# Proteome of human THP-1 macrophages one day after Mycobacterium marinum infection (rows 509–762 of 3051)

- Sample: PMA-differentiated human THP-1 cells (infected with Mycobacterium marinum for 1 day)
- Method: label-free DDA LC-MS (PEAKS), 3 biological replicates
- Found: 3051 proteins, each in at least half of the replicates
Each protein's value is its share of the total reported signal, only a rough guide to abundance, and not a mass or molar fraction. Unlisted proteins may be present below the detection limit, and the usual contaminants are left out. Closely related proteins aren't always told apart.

rank	gene name	protein name	abundance (%)
509	AIMP1	Aminoacyl tRNA synthase complex-interacting multifunctional protein 1	0.032
510	NPEPPS	Puromycin-sensitive aminopeptidase	0.032
511	RAC1	Ras-related C3 botulinum toxin substrate 1	0.032
512	EWSR1	RNA-binding protein EWS	0.031
513	NACA	Nascent polypeptide-associated complex subunit alpha, muscle-specific form	0.031
514	PSMB2	Proteasome subunit beta type-2	0.031
515	HP1BP3	Heterochromatin protein 1-binding protein 3	0.031
516	FKBP1A	Peptidyl-prolyl cis-trans isomerase FKBP1A	0.031
517	SLC25A5	ADP/ATP translocase 2	0.031
518	VPS35	Vacuolar protein sorting-associated protein 35	0.031
519	GTF2I	General transcription factor II-I	0.031
520	MTCH2	Mitochondrial carrier homolog 2	0.03
521	ETHE1	Persulfide dioxygenase ETHE1, mitochondrial	0.03
522	PRDX5	Peroxiredoxin-5, mitochondrial	0.03
523	MX2	Interferon-induced GTP-binding protein Mx2	0.03
524	QARS1	Glutamine--tRNA ligase	0.03
525	RAB5C	Ras-related protein Rab-5C	0.03
526	PSMA6	Proteasome subunit alpha type-6	0.03
527	RPL22	Large ribosomal subunit protein eL22	0.03
528	CLTA	Clathrin light chain A	0.03
529	PHB2	Prohibitin-2	0.03
530	SPTAN1	Spectrin alpha chain, non-erythrocytic 1	0.03
531	SNRPD2	Small nuclear ribonucleoprotein Sm D2	0.03
532	LMAN1	Protein ERGIC-53	0.03
533	NSUN2	RNA cytosine C(5)-methyltransferase NSUN2	0.03
534	PSMC4	26S proteasome regulatory subunit 6B	0.03
535	NDRG1	Protein NDRG1	0.029
536	RTCB	RNA-splicing ligase RtcB homolog	0.029
537	RPS27	Small ribosomal subunit protein eS27	0.029
538	NAXE	NAD(P)H-hydrate epimerase	0.029
539	ITGB1	Integrin beta-1	0.028
540	SF3A1	Splicing factor 3A subunit 1	0.028
541	CES1	Liver carboxylesterase 1	0.028
542	SSR1	Translocon-associated protein subunit alpha	0.028
543	SRRM2	Serine/arginine repetitive matrix protein 2	0.028
544	CYCS	Cytochrome c	0.028
545	OASL	2'-5'-oligoadenylate synthase-like protein	0.028
546	RPL21	Large ribosomal subunit protein eL21	0.028
547	UGGT1	UDP-glucose:glycoprotein glucosyltransferase 1	0.028
548	CD44	CD44 antigen	0.027
549	HMOX1	Heme oxygenase 1	0.027
550	CORO7	Coronin-7	0.027
551	SAMD9	Sterile alpha motif domain-containing protein 9	0.027
552	CPT2	Carnitine O-palmitoyltransferase 2, mitochondrial	0.027
553	NDUFAB1	Acyl carrier protein, mitochondrial	0.027
554	MMP14	Matrix metalloproteinase-14	0.027
555	TMX1	Thioredoxin-related transmembrane protein 1	0.027
556	CPSF7	Cleavage and polyadenylation specificity factor subunit 7	0.027
557	ATP5PF	ATP synthase peripheral stalk subunit F6, mitochondrial	0.027
558	ATP5PB	ATP synthase peripheral stalk subunit b, mitochondrial	0.027
559	RPS24	Small ribosomal subunit protein eS24	0.027
560	ARHGAP1	Rho GTPase-activating protein 1	0.027
561	PSMD7	26S proteasome non-ATPase regulatory subunit 7	0.027
562	PSMD3	26S proteasome non-ATPase regulatory subunit 3	0.027
563	SNRNP70	U1 small nuclear ribonucleoprotein 70 kDa	0.027
564	EIF2S2	Eukaryotic translation initiation factor 2 subunit 2	0.027
565	SMAP2	Stromal membrane-associated protein 2	0.027
566	DDT	D-dopachrome decarboxylase	0.027
567	ESYT2	Extended synaptotagmin-2	0.027
568	FCER1G	High affinity immunoglobulin epsilon receptor subunit gamma	0.027
569	SH3BP1	SH3 domain-binding protein 1	0.026
570	CSE1L	Exportin-2	0.026
571	TOR1AIP1	Torsin-1A-interacting protein 1	0.026
572	STRAP	Serine-threonine kinase receptor-associated protein	0.026
573	RAB2A	Ras-related protein Rab-2A	0.026
574	ZC3HAV1	Zinc finger CCCH-type antiviral protein 1	0.026
575	GBE1	1,4-alpha-glucan-branching enzyme	0.026
576	NAMPT	Nicotinamide phosphoribosyltransferase	0.026
577	RPL32	Large ribosomal subunit protein eL32	0.026
578	RHOA	Transforming protein RhoA	0.025
579	RUVBL1	RuvB-like 1	0.025
580	DDX39B	Spliceosome RNA helicase DDX39B	0.025
581	MACF1	Microtubule-actin cross-linking factor 1, isoforms 1/2/3/4/5	0.025
582	ERMP1	Endoplasmic reticulum metallopeptidase 1	0.025
583	EIF3B	Eukaryotic translation initiation factor 3 subunit B	0.025
584	TRAP1	Heat shock protein 75 kDa, mitochondrial	0.025
585	TMED10	Transmembrane emp24 domain-containing protein 10	0.025
586	LARS1	Leucine--tRNA ligase, cytoplasmic	0.025
587	NUDC	Nuclear migration protein nudC	0.025
588	DHX15	ATP-dependent RNA helicase DHX15	0.025
589	RPL19	Large ribosomal subunit protein eL19	0.025
590	NRDC	Nardilysin	0.025
591	CAPN1	Calpain-1 catalytic subunit	0.025
592	PGLS	6-phosphogluconolactonase	0.025
593	PTK2B	Protein-tyrosine kinase 2-beta	0.025
594	ENSA	Alpha-endosulfine	0.024
595	ITGA5	Integrin alpha-5	0.024
596	UBE2L3	Ubiquitin-conjugating enzyme E2 L3	0.024
597	TPD52L2	Tumor protein D54	0.024
598	TUBB4B	Tubulin beta-4B chain	0.024
599	GFPT1	Glutamine--fructose-6-phosphate aminotransferase [isomerizing] 1	0.024
600	MYOF	Myoferlin	0.024
601	CALU	Calumenin	0.024
602	NUDT5	ADP-sugar pyrophosphatase	0.024
603	ATP1B3	Sodium/potassium-transporting ATPase subunit beta-3	0.024
604	CAND1	Cullin-associated NEDD8-dissociated protein 1	0.024
605	SNX2	Sorting nexin-2	0.024
606	PAICS	Bifunctional phosphoribosylaminoimidazole carboxylase/phosphoribosylaminoimidazole succinocarboxamide synthetase	0.024
607	PDLIM5	PDZ and LIM domain protein 5	0.024
608	SH3GLB1	Endophilin-B1	0.024
609	IFI35	Interferon-induced 35 kDa protein	0.024
610	CNP	2',3'-cyclic-nucleotide 3'-phosphodiesterase	0.023
611	HLA-C	HLA class I histocompatibility antigen, C alpha chain	0.023
612	PCMT1	Protein-L-isoaspartate(D-aspartate) O-methyltransferase	0.023
613	PSMA3	Proteasome subunit alpha type-3	0.023
614	LONP1	Lon protease homolog, mitochondrial	0.023
615	GNS	N-acetylglucosamine-6-sulfatase	0.023
616	HNRNPDL	Heterogeneous nuclear ribonucleoprotein D-like	0.023
617	APRT	Adenine phosphoribosyltransferase	0.023
618	U2AF2	Splicing factor U2AF 65 kDa subunit	0.023
619	EVL	Ena/VASP-like protein	0.023
620	DOCK8	Dedicator of cytokinesis protein 8	0.023
621	BANF1	Barrier-to-autointegration factor	0.023
622	ADK	Adenosine kinase	0.023
623	CORO1B	Coronin-1B	0.023
624	TPR	Nucleoprotein TPR	0.023
625	DDX6	Probable ATP-dependent RNA helicase DDX6	0.023
626	DNM1L	Dynamin-1-like protein	0.023
627	EIF4H	Eukaryotic translation initiation factor 4H	0.023
628	MYO6	Unconventional myosin-VI	0.023
629	CAPRIN1	Caprin-1	0.023
630	PPIH	Peptidyl-prolyl cis-trans isomerase H	0.022
631	H2AZ1	Histone H2A.Z	0.022
632	BTF3	Transcription factor BTF3	0.022
633	RAB1B	Ras-related protein Rab-1B	0.022
634	VAT1	Synaptic vesicle membrane protein VAT-1 homolog	0.022
635	RAD23B	UV excision repair protein RAD23 homolog B	0.022
636	SRP14	Signal recognition particle 14 kDa protein	0.022
637	PRPF19	Pre-mRNA-processing factor 19	0.022
638	SRPRA	Signal recognition particle receptor subunit alpha	0.022
639	PSMD4	26S proteasome non-ATPase regulatory subunit 4	0.022
640	PDLIM1	PDZ and LIM domain protein 1	0.022
641	HPRT1	Hypoxanthine-guanine phosphoribosyltransferase	0.022
642	EIF3G	Eukaryotic translation initiation factor 3 subunit G	0.022
643	DEK	Protein DEK	0.022
644	POTEKP	Putative beta-actin-like protein 3	0.022
645	SSR4	Translocon-associated protein subunit delta	0.022
646	SCARB2	Lysosome membrane protein 2	0.022
647	TWF2	Twinfilin-2	0.022
648	PSPC1	Paraspeckle component 1	0.021
649	SLC16A3	Monocarboxylate transporter 4	0.021
650	TNPO1	Transportin-1	0.021
651	PSMD6	26S proteasome non-ATPase regulatory subunit 6	0.021
652	EIF6	Eukaryotic translation initiation factor 6	0.021
653	HEBP1	Heme-binding protein 1	0.021
654	EIF3H	Eukaryotic translation initiation factor 3 subunit H	0.021
655	DPP3	Dipeptidyl peptidase 3	0.021
656	RAP1B	Ras-related protein Rap-1b	0.021
657	CACYBP	Calcyclin-binding protein	0.021
658	PRDX4	Peroxiredoxin-4	0.021
659	SEC61B	Protein transport protein Sec61 subunit beta	0.021
660	LMNB2	Lamin-B2	0.021
661	GART	Trifunctional purine biosynthetic protein adenosine-3	0.021
662	TECR	Very-long-chain enoyl-CoA reductase	0.021
663	ANXA6	Annexin A6	0.021
664	SDHA	Succinate dehydrogenase [ubiquinone] flavoprotein subunit, mitochondrial	0.021
665	PPP2CA	Serine/threonine-protein phosphatase 2A catalytic subunit alpha isoform	0.021
666	IRGQ	Immunity-related GTPase family Q protein	0.021
667	GRB2	Growth factor receptor-bound protein 2	0.021
668	KYNU	Kynureninase	0.02
669	RBM14	RNA-binding protein 14	0.02
670	NANS	N-acetylneuraminate-9-phosphate synthase	0.02
671	SDS	L-serine dehydratase/L-threonine deaminase	0.02
672	ALDH9A1	4-trimethylaminobutyraldehyde dehydrogenase	0.02
673	YWHAH	14-3-3 protein eta	0.02
674	IARS2	Isoleucine--tRNA ligase, mitochondrial	0.02
675	LYN	Tyrosine-protein kinase Lyn	0.02
676	PSMB8	Proteasome subunit beta type-8	0.02
677	BCLAF1	Bcl-2-associated transcription factor 1	0.02
678	RASA1	Ras GTPase-activating protein 1	0.02
679	PFDN2	Prefoldin subunit 2	0.02
680	EFTUD2	116 kDa U5 small nuclear ribonucleoprotein component	0.02
681	SF3B3	Splicing factor 3B subunit 3	0.02
682	TPD52	Tumor protein D52	0.02
683	IDH3A	Isocitrate dehydrogenase [NAD] subunit alpha, mitochondrial	0.019
684	RHOG	Rho-related GTP-binding protein RhoG	0.019
685	IPO7	Importin-7	0.019
686	SARS1	Serine--tRNA ligase, cytoplasmic	0.019
687	CYFIP1	Cytoplasmic FMR1-interacting protein 1	0.019
688	ERH	Enhancer of rudimentary homolog	0.019
689	OSTF1	Osteoclast-stimulating factor 1	0.019
690	EIF3I	Eukaryotic translation initiation factor 3 subunit I	0.019
691	PSMA2	Proteasome subunit alpha type-2	0.019
692	PPA2	Inorganic pyrophosphatase 2, mitochondrial	0.019
693	AP1B1	AP-1 complex subunit beta-1	0.019
694	EIF4G2	Eukaryotic translation initiation factor 4 gamma 2	0.019
695	FMNL1	Formin-like protein 1	0.019
696	EIF3F	Eukaryotic translation initiation factor 3 subunit F	0.019
697	FAU	Ubiquitin-like FUBI-ribosomal protein eS30 fusion protein	0.019
698	MT-CO2	Cytochrome c oxidase subunit 2	0.019
699	FBL	rRNA 2'-O-methyltransferase fibrillarin	0.019
700	SERPINH1	Serpin H1	0.019
701	PSMC5	26S proteasome regulatory subunit 8	0.019
702	OGFR	Opioid growth factor receptor	0.019
703	IFI30	Gamma-interferon-inducible lysosomal thiol reductase	0.019
704	FARSB	Phenylalanine--tRNA ligase beta subunit	0.019
705	RAP1GDS1	Rap1 GTPase-GDP dissociation stimulator 1	0.018
706	G3BP2	Ras GTPase-activating protein-binding protein 2	0.018
707	AIFM1	Apoptosis-inducing factor 1, mitochondrial	0.018
708	TXNDC17	Thioredoxin domain-containing protein 17	0.018
709	QKI	KH domain-containing RNA-binding protein QKI	0.018
710	NUMA1	Nuclear mitotic apparatus protein 1	0.018
711	ATP5F1C	ATP synthase F(1) complex subunit gamma, mitochondrial	0.018
712	DBN1	Drebrin	0.018
713	CNPY2	Protein canopy homolog 2	0.018
714	ME2	NAD-dependent malic enzyme, mitochondrial	0.018
715	DLST	Dihydrolipoyllysine-residue succinyltransferase component of 2-oxoglutarate dehydrogenase complex, mitochondrial	0.018
716	LCP2	Lymphocyte cytosolic protein 2	0.018
717	RPS29	Small ribosomal subunit protein uS14	0.018
718	HNRNPAB	Heterogeneous nuclear ribonucleoprotein A/B	0.018
719	AKR7A2	Aflatoxin B1 aldehyde reductase member 2	0.018
720	GSTK1	Glutathione S-transferase kappa 1	0.018
721	PSAT1	Phosphoserine aminotransferase	0.018
722	PDHB	Pyruvate dehydrogenase E1 component subunit beta, mitochondrial	0.018
723	MAP4	Microtubule-associated protein 4	0.018
724	ELAVL1	ELAV-like protein 1	0.018
725	UBA52	Ubiquitin-ribosomal protein eL40 fusion protein	0.018
726	ATP5F1D	ATP synthase F(1) complex subunit delta, mitochondrial	0.018
727	RPL35A	Large ribosomal subunit protein eL33	0.018
728	IRAG2	Inositol 1,4,5-triphosphate receptor associated 2	0.017
729	GNB1	Guanine nucleotide-binding protein G(I)/G(S)/G(T) subunit beta-1	0.017
730	PUF60	Poly(U)-binding-splicing factor PUF60	0.017
731	UGP2	UTP--glucose-1-phosphate uridylyltransferase	0.017
732	RPS26	Small ribosomal subunit protein eS26	0.017
733	SNX9	Sorting nexin-9	0.017
734	DDX21	Nucleolar RNA helicase 2	0.017
735	RANGAP1	Ran GTPase-activating protein 1	0.017
736	SEPTIN2	Septin-2	0.017
737	ACSL1	Long-chain-fatty-acid--CoA ligase 1	0.017
738	NAA15	N-alpha-acetyltransferase 15, NatA auxiliary subunit	0.017
739	NUCB1	Nucleobindin-1	0.017
740	UFC1	Ubiquitin-fold modifier-conjugating enzyme 1	0.017
741	HDLBP	Vigilin	0.017
742	DDB1	DNA damage-binding protein 1	0.017
743	VDAC3	Non-selective voltage-gated ion channel VDAC3	0.017
744	GMPS	GMP synthase [glutamine-hydrolyzing]	0.017
745	ABHD14B	Putative protein-lysine deacylase ABHD14B	0.017
746	RPL34	Large ribosomal subunit protein eL34	0.017
747	CCAR2	Cell cycle and apoptosis regulator protein 2	0.017
748	PSMA4	Proteasome subunit alpha type-4	0.017
749	SCAMP3	Secretory carrier-associated membrane protein 3	0.017
750	MICAL1	[F-actin]-monooxygenase MICAL1	0.017
751	EIF5	Eukaryotic translation initiation factor 5	0.017
752	CSK	Tyrosine-protein kinase CSK	0.017
753	GLRX3	Glutaredoxin-3	0.017
754	CBX3	Chromobox protein homolog 3	0.016
755	MYO1F	Unconventional myosin-If	0.016
756	EIF2A	Eukaryotic translation initiation factor 2A	0.016
757	USP14	Ubiquitin carboxyl-terminal hydrolase 14	0.016
758	PEA15	Astrocytic phosphoprotein PEA-15	0.016
759	CAB39	Calcium-binding protein 39	0.016
760	EIF5B	Eukaryotic translation initiation factor 5B	0.016
761	RBBP7	Histone-binding protein RBBP7	0.016
762	STT3A	Dolichyl-diphosphooligosaccharide--protein glycosyltransferase subunit STT3A	0.016